**NDUFS8, NADH dehydrogenase [ubiquinone] iron-sulfur protein 8, mitochondrial, Macaca fascicularis**

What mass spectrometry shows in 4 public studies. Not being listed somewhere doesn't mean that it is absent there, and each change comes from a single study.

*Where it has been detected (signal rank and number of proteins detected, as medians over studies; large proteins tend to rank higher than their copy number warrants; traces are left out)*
- sperm; #420 of 1500 (1 study)
- cerebral cortex; #810 of 5300 (1 study)
- spinal cord; #980 of 5200 (1 study)
- liver; #1700 of 4300 (1 study)

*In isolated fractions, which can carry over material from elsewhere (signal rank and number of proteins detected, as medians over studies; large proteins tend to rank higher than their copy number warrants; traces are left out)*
- cerebral cortex, synaptosomes; #250 of 7900 (1 study)